YMR087W (Probable ADP-ribose 1''-phosphate phosphatase YML087W) in Saccharomyces cerevisiae [Q04299]

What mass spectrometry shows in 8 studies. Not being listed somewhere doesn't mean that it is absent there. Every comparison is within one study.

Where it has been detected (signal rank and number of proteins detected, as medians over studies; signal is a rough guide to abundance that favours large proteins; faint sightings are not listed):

- cultured cells  no. 2300 of 4200 (5 studies, 1200 to 3100)

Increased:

- wild-type Saccharomyces cerevisiae cells grown in SCD medium | tunicamycin (4 h) vs untreated | 21-fold (n=4)
- wild-type Saccharomyces cerevisiae cells grown in SCD medium | tunicamycin (4 h) vs untreated, in rpn4 deletion cells | 10-fold (n=4)
- Saccharomyces cerevisiae BY4741 rrp6 deletion cells vs Saccharomyces cerevisiae BY4741 wild-type cells | rrp6 deletion vs wild type, both naive | 1.7-fold (n=4)
- whole-cell homogenate of Saccharomyces cerevisiae (strain SSY122) cells grown in SCD medium | 8 mM DTT (2 h) vs untreated | 7.5-fold (n=3)
- whole-cell homogenate of Saccharomyces cerevisiae (strain SSY122) cells grown in SCD medium | 2 ug/ml tunicamycin (3 h) vs untreated | 7.2-fold (n=3)
- mitochondria isolated from Saccharomyces cerevisiae YPH499 cells | 37 °C vs 23 °C in wild type | 1.9-fold (n=4)

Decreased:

- mitochondria isolated from Saccharomyces cerevisiae YPH499 cells | Sam37 S194E,S199E,T201E phosphomimetic mutant vs wild type, both at 37 °C | 2.1-fold (n=4)